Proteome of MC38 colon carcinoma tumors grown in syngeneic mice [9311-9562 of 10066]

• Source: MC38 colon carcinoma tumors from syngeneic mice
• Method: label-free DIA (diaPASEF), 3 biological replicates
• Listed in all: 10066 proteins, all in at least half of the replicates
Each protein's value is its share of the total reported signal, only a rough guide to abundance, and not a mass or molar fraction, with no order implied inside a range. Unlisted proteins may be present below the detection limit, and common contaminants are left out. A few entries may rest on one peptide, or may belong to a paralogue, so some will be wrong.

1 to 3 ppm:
• Adamts2, A disintegrin and metalloproteinase with thrombospondin motifs 2
• Adh1, Alcohol dehydrogenase 1
• Adipor2, Adiponectin receptor protein 2
• Adprm, Manganese-dependent ADP-ribose/CDP-alcohol diphosphatase
• Afp, Alpha-fetoprotein
• Akna, Microtubule organization protein AKNA
• Amotl2, Angiomotin-like protein 2
• Ang, Angiogenin
• Angpt1, Angiopoietin-1
• Apcs, Serum amyloid P-component
• Asic1, Acid-sensing ion channel 1
• Atg10, Ubiquitin-like-conjugating enzyme ATG10
• Bbs4, BBSome complex member BBS4
• Bcl3, B-cell lymphoma 3 protein homolog
• Bicral, BRD4-interacting chromatin-remodeling complex-associated protein-like
• Cbx4, E3 SUMO-protein ligase CBX4
• Ccp110, Centriolar coiled-coil protein of 110 kDa
• Cd244, Natural killer cell receptor 2B4
• Cd300lg, CMRF35-like molecule 9
• Cdc14a, Dual specificity protein phosphatase CDC14A
• Cdc25c, M-phase inducer phosphatase 3
• Cdca2, Cell division cycle-associated protein 2
• Cenpl, Centromere protein L
• Cep162, Centrosomal protein of 162 kDa
• Chd5, Chromodomain-helicase-DNA-binding protein 5
• Chfr, E3 ubiquitin-protein ligase CHFR
• Cir1, Corepressor interacting with RBPJ 1
• Cntrob, Centrobin
• Cracr2a, EF-hand calcium-binding domain-containing protein 4B
• Crim1, Cysteine-rich motor neuron 1 protein
• Cry2, Cryptochrome-2
• Cytip, Cytohesin-interacting protein
• Dcaf11, DDB1- and CUL4-associated factor 11
• Dcaf17, DDB1- and CUL4-associated factor 17
• Def8, Differentially expressed in FDCP 8
• Depdc7, DEP domain-containing protein 7
• Dnajc28, DnaJ homolog subfamily C member 28
• Dnmt3b, DNA (cytosine-5)-methyltransferase 3B
• Dph3, Diphthamide biosynthesis protein 3
• Dtna, Dystrobrevin alpha
• Dusp23, Dual specificity protein phosphatase 23
• Dusp4, Dual specificity protein phosphatase 4
• Dynll2, Dynein light chain 2, cytoplasmic
• Enox2, Ecto-NOX disulfide-thiol exchanger 2
• Fam171a2, Protein FAM171A2
• Fbxo46, F-box only protein 46
• Fcrla, Fc receptor-like A
• Gch1, GTP cyclohydrolase 1
• Gse1, Genetic suppressor element 1
• Gstcd, Glutathione S-transferase C-terminal domain-containing protein
• Gstt1, Glutathione S-transferase theta-1
• Gzf1, GDNF-inducible zinc finger protein 1
• Hgfac, Hepatocyte growth factor activator serine protease
• Ift70b, Intraflagellar transport protein 70B
• Il17rd, Interleukin-17 receptor D
• Inip, SOSS complex subunit C
• Kdelr1, ER lumen protein-retaining receptor 1
• Kel, Kell blood group glycoprotein homolog
• Kiaa1328, Protein hinderin
• Klhl15, Kelch-like protein 15
• Klhl6, Kelch-like protein 6
• Kmt2e, Inactive histone-lysine N-methyltransferase 2E
• Lama2, Laminin subunit alpha-2
• Lcmt2, tRNA wybutosine-synthesizing protein 4
• Limk1, LIM domain kinase 1
• Lrig1, Leucine-rich repeats and immunoglobulin-like domains protein 1
• Lrrc75a, Leucine-rich repeat-containing protein 75A
• Map2k5, Dual specificity mitogen-activated protein kinase kinase 5
• Matk, Megakaryocyte-associated tyrosine-protein kinase
• Mcf2l, Guanine nucleotide exchange factor DBS
• Mettl18, Histidine protein methyltransferase 1 homolog
• Mga, MAX gene-associated protein
• Mical3, [F-actin]-monooxygenase MICAL3
• Mier3, Mesoderm induction early response protein 3
• Mlx, Max-like protein X
• Mmel1, Membrane metallo-endopeptidase-like 1
• Mrpl34, Large ribosomal subunit protein bL34m
• Msantd3, Myb/SANT-like DNA-binding domain-containing protein 3
• Mynn, Myoneurin
• N4bp3, NEDD4-binding protein 3
• Napepld, N-acyl-phosphatidylethanolamine-hydrolyzing phospholipase D
• Nlrc5, Protein NLRC5
• Nlrp4e, NACHT, LRR and PYD domains-containing protein 4E
• Notch4, Neurogenic locus notch homolog protein 4
• Nrros, Transforming growth factor beta activator LRRC33
• Nucks1, Nuclear ubiquitous casein and cyclin-dependent kinase substrate 1
• Nudt15, Nucleotide triphosphate diphosphatase NUDT15
• Nudt22, Uridine diphosphate glucose pyrophosphatase NUDT22
• Nudt6, Nucleoside diphosphate-linked moiety X motif 6
• Paxip1, PAX-interacting protein 1
• Pdss1, All trans-polyprenyl-diphosphate synthase PDSS1
• Peli1, E3 ubiquitin-protein ligase pellino homolog 1
• Phkg1, Phosphorylase b kinase gamma catalytic chain, skeletal muscle/heart isoform
• Plcb2, 1-phosphatidylinositol 4,5-bisphosphate phosphodiesterase beta-2
• Plekha6, Pleckstrin homology domain-containing family A member 6
• Plekhg2, Pleckstrin homology domain-containing family G member 2
• Plscr2, Phospholipid scramblase 2
• Polh, DNA polymerase eta
• Prdm5, PR domain zinc finger protein 5
• Q8C708, Transmembrane protein C16orf54 homolog
• Q922M7, Ashwin
• Rad54l2, Helicase ARIP4
• Rbl2, Retinoblastoma-like protein 2
• Reps2, RalBP1-associated Eps domain-containing protein 2
• Rest, RE1-silencing transcription factor
• Rexo1, RNA exonuclease 1 homolog
• Rfesd, Rieske domain-containing protein
• Rffl, E3 ubiquitin-protein ligase rififylin
• Rnf4, E3 ubiquitin-protein ligase RNF4
• Rnf6, E3 ubiquitin-protein ligase RNF6
• Robo4, Roundabout homolog 4
• Rubcn, Run domain Beclin-1-interacting and cysteine-rich domain-containing protein
• Rxrg, Retinoic acid receptor RXR-gamma
• Ryr3, Ryanodine receptor 3
• Sema3f, Semaphorin-3F
• Serpini1, Neuroserpin
• Setd1b, Histone-lysine N-methyltransferase SETD1B
• Shisa5, Protein shisa-5
• Skil, Ski-like protein
• Skt, Sickle tail protein
• Slc19a2, Thiamine transporter 1
• Slc22a15, Solute carrier family 22 member 15
• Slc25a43, Solute carrier family 25 member 43
• Slc35e2a, Solute carrier family 35 member E2A
• Slc9b2, Sodium/hydrogen exchanger 9B2
• Smim1, Small integral membrane protein 1
• Snai1, Zinc finger protein SNAI1
• Sncg, Gamma-synuclein
• Sp2, Transcription factor Sp2
• Spa17, Sperm surface protein Sp17
• Spred1, Sprouty-related, EVH1 domain-containing protein 1
• Stil, SCL-interrupting locus protein homolog
• Stoml1, Stomatin-like protein 1
• Sytl1, Synaptotagmin-like protein 1
• Sytl5, Synaptotagmin-like protein 5
• Tbccd1, TBCC domain-containing protein 1
• Tek, Angiopoietin-1 receptor
• Thsd4, Thrombospondin type-1 domain-containing protein 4
• Tnfsf12, Tumor necrosis factor ligand superfamily member 12
• Tnn, Tenascin-N
• Tprn, Taperin
• Traf5, TNF receptor-associated factor 5
• Trim66, Tripartite motif-containing protein 66
• Trmo, tRNA (adenine(37)-N6)-methyltransferase
• Tspyl1, Testis-specific Y-encoded-like protein 1
• Tusc1, Tumor suppressor candidate gene 1 protein homolog
• Twist1, Twist-related protein 1
• Usp54, Ubiquitin carboxyl-terminal hydrolase 54
• Vangl2, Vang-like protein 2
• Wdr53, WD repeat-containing protein 53
• Wsb1, WD repeat and SOCS box-containing protein 1
• Xylt1, Xylosyltransferase 1
• Yipf2, Protein YIPF2
• Yju2b, Probable splicing factor YJU2B
• Zfp30, Zinc finger protein 30
• Zfpm2, Zinc finger protein ZFPM2
• Zgrf1, 5'-3' DNA helicase ZGRF1
• Zhx3, Zinc fingers and homeoboxes protein 3
• Zmiz2, Zinc finger MIZ domain-containing protein 2
• Znf394, Zinc finger protein 394
• Znf568, Zinc finger protein 568
• Znf628, Zinc finger protein 628
• Znf654, Zinc finger protein 654
• Zswim1, Zinc finger SWIM domain-containing protein 1
• Zswim6, Zinc finger SWIM domain-containing protein 6

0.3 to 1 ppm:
• Acap1, Arf-GAP with coiled-coil, ANK repeat and PH domain-containing protein 1
• Ackr3, Atypical chemokine receptor 3
• Ajuba, LIM domain-containing protein ajuba
• Amy1, Alpha-amylase 1
• Arhgef39, Rho guanine nucleotide exchange factor 39
• Arsg, Arylsulfatase G
• Asb1, Ankyrin repeat and SOCS box protein 1
• Capn6, Calpain-6
• Cbx2, Chromobox protein homolog 2
• Ccne2, G1/S-specific cyclin-E2
• Cdh1, Cadherin-1
• Cdh23, Cadherin-23
• Cep83, Centrosomal protein of 83 kDa
• Chst15, Carbohydrate sulfotransferase 15
• Cilp, Cartilage intermediate layer protein 1
• Cttnbp2, Cortactin-binding protein 2
• Cubn, Cubilin
• Cuedc1, CUE domain-containing protein 1
• Dgkd, Diacylglycerol kinase delta
• Disp1, Protein dispatched homolog 1
• Dync2h1, Cytoplasmic dynein 2 heavy chain 1
• Dzip3, E3 ubiquitin-protein ligase DZIP3
• E9Q0B3, Uncharacterized membrane protein C3orf80 homolog
• Enpp3, Ectonucleotide pyrophosphatase/phosphodiesterase family member 3
• Erbb3, Receptor tyrosine-protein kinase erbB-3
• Ercc6, DNA excision repair protein ERCC-6
• F2r, Proteinase-activated receptor 1
• Glcci1, Glucocorticoid-induced transcript 1 protein
• Gpihbp1, Glycosylphosphatidylinositol-anchored high density lipoprotein-binding protein 1
• Grap, GRB2-related adapter protein
• Gstm4, Glutathione S-transferase Mu 4
• Hbegf, Proheparin-binding EGF-like growth factor
• Hcar2, Hydroxycarboxylic acid receptor 2
• Hdac7, Histone deacetylase 7
• Hipk1, Homeodomain-interacting protein kinase 1
• Hps4, BLOC-3 complex member HPS4
• Ilrun, Protein ILRUN
• Immp1l, Mitochondrial inner membrane protease subunit 1
• Inpp5e, Phosphatidylinositol polyphosphate 5-phosphatase type IV
• Irgc, Interferon-inducible GTPase 5
• Katnip, Katanin-interacting protein
• Kif1a, Kinesin-like protein KIF1A
• Ltbr, Tumor necrosis factor receptor superfamily member 3
• Ly6d, Lymphocyte antigen 6D
• Map3k1, Mitogen-activated protein kinase kinase kinase 1
• Mark4, MAP/microtubule affinity-regulating kinase 4
• Mrpl52, Large ribosomal subunit protein mL52
• Msl3, MSL complex subunit 3
• Mybl2, Myb-related protein B
• Odf2, Outer dense fiber protein 2
• Otud5, OTU domain-containing protein 5
• Pla2g12a, Group XIIA secretory phospholipase A2
• Polm, DNA-directed DNA/RNA polymerase mu
• Ppp1r35, Protein phosphatase 1 regulatory subunit 35
• Pyroxd2, Pyridine nucleotide-disulfide oxidoreductase domain-containing protein 2
• Q8K207, Uncharacterized protein C1orf21 homolog
• Q9CWB7, Glutaredoxin-like protein C5orf63 homolog
• Rcan3, Calcipressin-3
• Rmnd5b, E3 ubiquitin-protein transferase RMND5B
• Rnf10, E3 ubiquitin-protein ligase RNF10
• Rtn1, Reticulon-1
• Rybp, RING1 and YY1-binding protein
• Setd5, Histone-lysine N-methyltransferase SETD5
• Setdb2, Histone-lysine N-methyltransferase SETDB2
• Sh2d1a, SH2 domain-containing protein 1A
• Six1, Homeobox protein SIX1
• Slamf6, SLAM family member 6
• Slc9a7, Sodium/hydrogen exchanger 7
• Smim19, Small integral membrane protein 19
• Snapc2, snRNA-activating protein complex subunit 2
• Sntb1, Beta-1-syntrophin
• Tbx15, T-box transcription factor TBX15
• Tepsin, AP-4 complex accessory subunit Tepsin
• Tlr6, Toll-like receptor 6
• Tmem127, Transmembrane protein 127
• Tmem62, Transmembrane protein 62
• Tnrc18, Trinucleotide repeat-containing gene 18 protein
• Vill, Villin-like protein
• Vsig1, V-set and immunoglobulin domain-containing protein 1
• Wdsub1, WD repeat, SAM and U-box domain-containing protein 1
• Xrcc2, DNA repair protein XRCC2
• Zap70, Tyrosine-protein kinase ZAP-70
• Zfp36, mRNA decay activator protein ZFP36
• Znf354b, Zinc finger protein 354B
• Znf513, Zinc finger protein 513
• Znf608, Zinc finger protein 608
• Znf667, Zinc finger protein 667